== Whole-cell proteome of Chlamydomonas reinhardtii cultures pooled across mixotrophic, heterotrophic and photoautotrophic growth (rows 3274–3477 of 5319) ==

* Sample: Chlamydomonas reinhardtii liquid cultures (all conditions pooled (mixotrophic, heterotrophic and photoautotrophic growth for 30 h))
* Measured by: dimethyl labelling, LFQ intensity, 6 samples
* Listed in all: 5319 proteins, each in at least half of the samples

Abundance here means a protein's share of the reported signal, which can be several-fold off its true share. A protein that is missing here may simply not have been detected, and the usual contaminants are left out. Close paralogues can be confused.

rank,gene,protein,share (ppm),found_in
3274,CHLRE_02g142186v5,Uncharacterized protein,12,5/6
3275,CHLRE_01g010450v5,WW domain-containing protein,12,5/6
3276,CHLRE_07g339350v5,Geranylgeranyl transferase type-2 subunit alpha,12,4/6
3277,CHLRE_06g260250v5,Uncharacterized protein,12,5/6
3278,CHLRE_08g385850v5,Protein kinase domain-containing protein,12,6/6
3279,CHLRE_01g031300v5,Protein kinase domain-containing protein,12,6/6
3280,Cre10.g465250.t1.2,,12,6/6
3281,CHLRE_05g241150v5,Condensin complex subunit 1 C-terminal domain-containing protein,11,6/6
3282,CHLRE_10g454150v5,Maltose O-acetyltransferase,11,6/6
3283,CHLRE_02g080800v5,Uncharacterized protein,11,5/6
3284,CHLRE_06g278251v5,Uncharacterized protein,11,5/6
3285,CHLRE_12g531700v5,AMP deaminase,11,6/6
3286,CHLRE_03g145207v5,Uncharacterized protein,11,5/6
3287,CHLRE_12g548200v5,"Glyoxysomal processing protease, glyoxysomal",11,6/6
3288,CHLRE_01g045700v5,Plant heme peroxidase family profile domain-containing protein,11,6/6
3289,CHLRE_13g582250v5,Cytosolic endo-beta-N-acetylglucosaminidase TIM barrel domain-containing protein,11,6/6
3290,CHLRE_12g507300v5,Ribosome biogenesis protein NSA2 homolog,11,6/6
3291,CHLRE_12g527600v5,Polyglutamine-binding protein 1,11,4/6
3292,CHLRE_10g442950v5,Metallo-beta-lactamase domain-containing protein,11,6/6
3293,CHLRE_10g436900v5,"Phosphatidate cytidylyltransferase, mitochondrial",11,6/6
3294,CHLRE_01g049550v5,RanBD1 domain-containing protein,11,5/6
3295,CHLRE_11g477100v5,Uncharacterized protein,11,5/6
3296,CHLRE_16g690879v5,Band 7 domain-containing protein,11,6/6
3297,CHLRE_17g700100v5,L-dopachrome isomerase,11,5/6
3298,CHLRE_16g655600v5,VASt domain-containing protein,11,6/6
3299,CHLRE_06g306700v5,EF-hand domain-containing protein,11,6/6
3300,CHLRE_02g083300v5,Uncharacterized protein,11,6/6
3301,CHLRE_16g676400v5,RNA helicase,11,5/6
3302,CHLRE_10g444400v5,TOG domain-containing protein,11,6/6
3303,CHLRE_09g412250v5,Uncharacterized protein,11,6/6
3304,CHLRE_12g496800v5,NADH dehydrogenase [ubiquinone] 1 alpha subcomplex assembly factor 3,11,5/6
3305,CHLRE_12g528400v5,Uncharacterized protein,11,6/6
3306,CHLRE_12g494000v5,MATH domain-containing protein,11,5/6
3307,CHLRE_07g336600v5,"alpha-1,2-Mannosidase",11,5/6
3308,CHLRE_08g358548v5,Uncharacterized protein,11,3/6
3309,CHLRE_06g291150v5,RNA helicase,11,5/6
3310,CHLRE_06g309050v5,NOT2/NOT3/NOT5 C-terminal domain-containing protein,11,6/6
3311,CHLRE_01g040300v5,catechol O-methyltransferase,11,5/6
3312,CHLRE_09g409901v5,Pherophorin domain-containing protein,11,6/6
3313,CHLRE_08g380300v5,peptide-methionine (S)-S-oxide reductase,11,6/6
3314,CHLRE_10g429880v5,ARID domain-containing protein,11,6/6
3315,CHLRE_06g252892v5,EGF-like domain-containing protein,11,4/6
3316,CHLRE_11g467568v5,non-specific serine/threonine protein kinase,11,6/6
3317,CHLRE_17g710300v5,Pherophorin domain-containing protein,11,4/6
3318,CHLRE_13g589700v5,Uncharacterized protein,11,6/6
3319,CHLRE_02g095150v5,Pherophorin domain-containing protein,11,6/6
3320,CHLRE_07g341100v5,Uncharacterized protein,11,6/6
3321,CHLRE_03g174050v5,"ABC transporter, multidrug resistance associated protein",11,6/6
3322,CHLRE_01g011400v5,Uncharacterized protein,11,6/6
3323,CHLRE_12g556228v5,FAD/NAD(P)-binding domain-containing protein,11,6/6
3324,CHLRE_03g188750v5,DEAD box protein 1,11,6/6
3325,CHLRE_12g546500v5,Cytochrome b561 domain-containing protein,11,6/6
3326,CHLRE_03g148100v5,Cytochrome b5 heme-binding domain-containing protein,11,3/6
3327,CHLRE_03g178300v5,Pre-mRNA-splicing factor 38,11,6/6
3328,CHLRE_17g718950v5,"Ribulose bisphosphate carboxylase/oxygenase activase, chloroplastic",11,5/6
3329,CHLRE_17g698650v5,Glutathione hydrolase,11,6/6
3330,CHLRE_13g576650v5,Phosphoribosyl-AMP cyclohydrolase domain-containing protein,11,5/6
3331,CHLRE_01g015250v5,DNA polymerase,11,4/6
3332,CHLRE_08g358579v5,Uncharacterized protein,11,5/6
3333,CHLRE_06g284650v5,Tyrosine specific protein phosphatases domain-containing protein,11,6/6
3334,CHLRE_08g383450v5,FIST domain-containing protein,11,6/6
3335,CHLRE_10g428664v5,Uncharacterized protein,11,6/6
3336,CHLRE_16g678808v5,Uncharacterized protein,11,6/6
3337,CHLRE_16g664350v5,AB hydrolase-1 domain-containing protein,11,6/6
3338,CHLRE_10g455451v5,Uncharacterized protein,11,5/6
3339,CHLRE_12g495800v5,GRIP domain-containing protein,11,4/6
3340,CHLRE_03g176050v5,Uncharacterized protein,11,6/6
3341,CHLRE_09g398700v5,Uncharacterized protein,11,6/6
3342,CHLRE_09g405450v5,Uncharacterized protein,11,6/6
3343,CHLRE_01g041855v5,Peptidase M16 N-terminal domain-containing protein,11,4/6
3344,CHLRE_08g375084v5,PWI domain-containing protein,11,6/6
3345,CHLRE_03g148150v5,Uncharacterized protein,11,5/6
3346,CHLRE_03g197900v5,Ufm1-specific protease,11,4/6
3347,CHLRE_05g230600v5,UV-B photoreceptor,11,5/6
3348,CHLRE_13g579598v5,starch synthase,11,5/6
3349,CHLRE_06g307800v5,Apple domain-containing protein,11,6/6
3350,CHLRE_09g391541v5,FCP1 homology domain-containing protein,11,5/6
3351,CHLRE_01g052050v5,Ubiquinol-cytochrome c chaperone domain-containing protein,11,6/6
3352,Cre01.g006050.t1.1,,11,6/6
3353,CHLRE_02g113600v5,Protein kinase domain-containing protein,11,6/6
3354,CHLRE_03g194250v5,Ubiquitin carboxyl-terminal hydrolase,11,5/6
3355,CHLRE_13g575800v5,indole-3-glycerol-phosphate synthase,11,5/6
3356,CHLRE_02g104550v5,Uncharacterized protein,11,6/6
3357,CHLRE_12g484500v5,Uncharacterized protein,11,5/6
3358,CHLRE_04g213450v5,Subunit of the ESCRT-III complex,11,5/6
3359,CHLRE_16g672041v5,tRNA (guanine(37)-N1)-methyltransferase,11,6/6
3360,CHLRE_12g555350v5,Protein RER1,11,6/6
3361,CHLRE_03g199311v5,Protein VACUOLELESS1,11,5/6
3362,CHLRE_07g325716v5,DNA ligase,11,5/6
3363,CHLRE_05g234665v5,Beta-adaptin appendage C-terminal subdomain domain-containing protein,11,6/6
3364,CHLRE_16g664050v5,VASt domain-containing protein,11,6/6
3365,CHLRE_12g522850v5,RNA helicase,11,6/6
3366,CHLRE_17g706850v5,Transmembrane protein 115,11,5/6
3367,CHLRE_01g026650v5,MoaB/Mog domain-containing protein,11,6/6
3368,CHLRE_16g679669v5,"2-C-methyl-D-erythritol 4-phosphate cytidylyltransferase, chloroplastic",11,6/6
3369,CHLRE_16g682750v5,Uncharacterized protein,11,6/6
3370,CHLRE_05g239450v5,Tyrosine specific protein phosphatases domain-containing protein,11,6/6
3371,CHLRE_10g449950v5,Uncharacterized protein,11,6/6
3372,CHLRE_05g246950v5,Uncharacterized protein,11,6/6
3373,CHLRE_02g083050v5,Uncharacterized protein,11,6/6
3374,CHLRE_12g547100v5,Methyltransferase type 11 domain-containing protein,11,6/6
3375,CHLRE_13g569250v5,Uncharacterized protein,11,6/6
3376,CHLRE_07g317150v5,Tyrosine specific protein phosphatases domain-containing protein,11,6/6
3377,CHLRE_10g421650v5,Bidirectional sugar transporter SWEET,11,3/6
3378,CHLRE_17g730000v5,Uncharacterized protein,11,6/6
3379,CHLRE_17g734150v5,TIP41-like protein,11,6/6
3380,CHLRE_02g095089v5,Inosine triphosphate pyrophosphatase,11,6/6
3381,CHLRE_16g665300v5,Uncharacterized protein,11,6/6
3382,CHLRE_04g230340v5,Cilia- and flagella-associated protein 206,11,6/6
3383,Cre06.g254150.t1.2,,11,6/6
3384,CHLRE_13g602400v5,Kinesin-like protein KIN-8B,10,4/6
3385,CHLRE_09g389200v5,Methyltransferase domain-containing protein,10,3/6
3386,CHLRE_07g351050v5,Uncharacterized protein,10,6/6
3387,CHLRE_12g496450v5,S1 motif domain-containing protein,10,6/6
3388,CHLRE_12g559850v5,Uncharacterized protein,10,6/6
3389,CHLRE_09g413650v5,Uncharacterized protein,10,6/6
3390,CHLRE_07g330950v5,AP complex subunit sigma,10,6/6
3391,CHLRE_06g278350v5,Uncharacterized protein,10,6/6
3392,CHLRE_10g435550v5,Deoxyhypusine hydroxylase,10,6/6
3393,CHLRE_02g116500v5,Carboxypeptidase,10,6/6
3394,CHLRE_03g197000v5,Ribosome production factor 2 homolog,10,5/6
3395,CHLRE_06g263950v5,Cation-transporting P-type ATPase N-terminal domain-containing protein,10,6/6
3396,CHLRE_12g522250v5,Dynamin N-terminal domain-containing protein,10,6/6
3397,CHLRE_19g751197v5,Uncharacterized protein,10,6/6
3398,CHLRE_10g421200v5,Uncharacterized protein,10,5/6
3399,Cre06.g253300.t1.2,,10,5/6
3400,CHLRE_08g365950v5,Serine aminopeptidase S33 domain-containing protein,10,5/6
3401,CHLRE_01g024400v5,Trafficking protein particle complex subunit 8,10,5/6
3402,CHLRE_07g312900v5,HECT-type E3 ubiquitin transferase,10,6/6
3403,CHLRE_10g420400v5,Exportin-5 C-terminal domain-containing protein,10,6/6
3404,CHLRE_12g544700v5,PUM-HD domain-containing protein,10,6/6
3405,CHLRE_13g575850v5,NAD(P)-binding domain-containing protein,10,5/6
3406,CHLRE_08g385050v5,mitogen-activated protein kinase,10,6/6
3407,CHLRE_02g096200v5,Protein MEMO1,10,5/6
3408,CHLRE_04g217915v5,Formate nitrite transporter,10,5/6
3409,CHLRE_13g607500v5,SAP domain-containing protein,10,6/6
3410,CHLRE_02g101000v5,Phosphoribulokinase/uridine kinase domain-containing protein,10,6/6
3411,CFAP99,Cilia- and flagella-associated protein 99,10,5/6
3412,CHLRE_07g352450v5,Uncharacterized protein,10,6/6
3413,CHLRE_03g194000v5,Pre-mRNA-splicing factor SLU7,10,5/6
3414,CHLRE_03g200543v5,Mitochondrial carrier protein,10,6/6
3415,CHLRE_16g669950v5,UDP-N-acetylglucosamine transferase subunit ALG14,10,5/6
3416,CHLRE_01g032050v5,Uncharacterized protein,10,4/6
3417,CHLRE_13g571450v5,Cytochrome b5 heme-binding domain-containing protein,10,6/6
3418,CHLRE_08g378550v5,Uncharacterized protein,10,6/6
3419,CHLRE_07g317300v5,non-specific serine/threonine protein kinase,10,4/6
3420,CHLRE_10g454000v5,TIR domain-containing protein,10,5/6
3421,CHLRE_17g713900v5,Target of rapamycin complex subunit LST8,10,5/6
3422,CHLRE_15g641600v5,DUF2237 domain-containing protein,10,6/6
3423,Q39579,"Dynein 11 kDa light chain, flagellar outer arm",10,6/6
3424,CHLRE_01g038200v5,Uncharacterized protein,10,4/6
3425,CHLRE_02g108050v5,Endoplasmic reticulum transmembrane protein,10,4/6
3426,CHLRE_01g034380v5,RanBP2-type domain-containing protein,10,6/6
3427,CHLRE_11g467639v5,Transcription factor 25,10,6/6
3428,CHLRE_09g388550v5,Large ribosomal subunit protein bL21m,10,6/6
3429,CHLRE_01g034451v5,UBX domain-containing protein,10,6/6
3430,CHLRE_07g322000v5,Aminotransferase class V domain-containing protein,10,6/6
3431,CHLRE_02g095133v5,NAD(P)-binding domain-containing protein,10,6/6
3432,CHLRE_06g307100v5,LysM domain-containing protein,10,6/6
3433,CHLRE_06g306650v5,Peptidase M48 domain-containing protein,10,5/6
3434,CHLRE_07g349200v5,Uncharacterized protein,10,6/6
3435,Cre02.g078600.t1.2,,10,6/6
3436,CHLRE_10g435400v5,IST1-like protein,10,6/6
3437,CHLRE_09g397993v5,Flagellar associated protein,10,5/6
3438,CHLRE_11g467785v5,histone deacetylase,10,4/6
3439,CHLRE_14g608700v5,Aminotransferase class I/classII large domain-containing protein,10,4/6
3440,CHLRE_05g243150v5,Translocation and assembly module TamB C-terminal domain-containing protein,9.9,4/6
3441,CHLRE_03g200000v5,EF-hand domain-containing protein,9.9,4/6
3442,CHLRE_12g502250v5,Plastid lipid-associated protein/fibrillin conserved domain-containing protein,9.9,6/6
3443,CHLRE_03g143847v5,Uncharacterized protein,9.9,5/6
3444,CHLRE_11g480800v5,UTP23 sensor motif region domain-containing protein,9.9,4/6
3445,CHLRE_10g423800v5,Uncharacterized protein,9.9,6/6
3446,CHLRE_13g607350v5,Carbonic anhydrase,9.9,5/6
3447,CHLRE_17g702800v5,Uncharacterized protein,9.9,6/6
3448,CHLRE_08g365851v5,Uncharacterized protein,9.9,6/6
3449,HST,"Homogentisate solanesyltransferase, chloroplastic",9.9,6/6
3450,CHLRE_06g286050v5,Mitochondrial carrier protein,9.9,6/6
3451,CHLRE_02g114850v5,Amidase domain-containing protein,9.9,5/6
3452,CHLRE_04g217904v5,Uncharacterized protein,9.9,6/6
3453,CHLRE_09g392579v5,Uncharacterized protein,9.9,5/6
3454,CHLRE_16g672150v5,RRM domain-containing protein,9.9,6/6
3455,CHLRE_06g290350v5,Uncharacterized protein,9.8,6/6
3456,CHLRE_15g635200v5,Mitochondrial fission 1 protein,9.8,5/6
3457,CHLRE_10g425800v5,Exonuclease domain-containing protein,9.8,4/6
3458,CHLRE_13g570150v5,DIRP domain-containing protein,9.8,6/6
3459,CHLRE_10g465900v5,cyclin-dependent kinase,9.8,6/6
3460,CHLRE_07g329150v5,RNA helicase,9.8,5/6
3461,CHLRE_09g387050v5,Carbohydrate kinase PfkB domain-containing protein,9.8,6/6
3462,CHLRE_14g613700v5,MYND-type domain-containing protein,9.8,6/6
3463,CHLRE_03g197550v5,Uncharacterized protein,9.8,6/6
3464,CHLRE_12g510150v5,Uncharacterized protein,9.8,5/6
3465,CHLRE_10g459750v5,Mitochondrial NADH:ubiquinone oxidoreductase 7.5 kDa subunit,9.7,3/6
3466,CHLRE_12g535650v5,Uncharacterized protein,9.7,5/6
3467,CHLRE_09g394510v5,CBM20 domain-containing protein,9.7,6/6
3468,CHLRE_10g443850v5,Uncharacterized protein,9.7,5/6
3469,CHLRE_05g232550v5,Phosphoglycerate mutase,9.7,6/6
3470,CHLRE_12g506400v5,Uncharacterized protein,9.7,6/6
3471,CHLRE_02g118250v5,DM2 domain-containing protein,9.7,6/6
3472,CHLRE_09g392750v5,Oxysterol binding protein,9.7,6/6
3473,CHLRE_08g359100v5,Uncharacterized protein,9.7,4/6
3474,CHLRE_18g749797v5,Uncharacterized protein,9.7,6/6
3475,CHLRE_03g204353v5,Uncharacterized protein,9.7,4/6
3476,CHLRE_16g683450v5,glucose-1-phosphate adenylyltransferase,9.7,5/6
3477,CHLRE_03g195850v5,Peptide-methionine (R)-S-oxide reductase,9.7,5/6